**LOC100192878 (60S ribosomal protein L18) in Zea mays**

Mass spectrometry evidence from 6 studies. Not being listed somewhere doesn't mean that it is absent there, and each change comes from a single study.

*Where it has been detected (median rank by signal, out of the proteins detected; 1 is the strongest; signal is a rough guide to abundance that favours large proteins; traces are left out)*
root (Zea mays with Herbaspirillum seropedicae) [rank 470 of 1000 (1 study)]
leaf [rank 620 of 1600 (2 studies, 370 to 860)]
root [rank 550 of 1200 (3 studies, 260 to 770)]

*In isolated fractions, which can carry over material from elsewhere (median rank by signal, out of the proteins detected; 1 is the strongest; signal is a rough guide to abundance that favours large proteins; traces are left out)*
root, soluble fraction [rank 300 of 1100 (1 study)]

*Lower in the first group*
water stress vs well-watered [leaves of drought-sensitive popcorn inbred line L61 (Zea mays var. everta)]: 3.1x (n=3)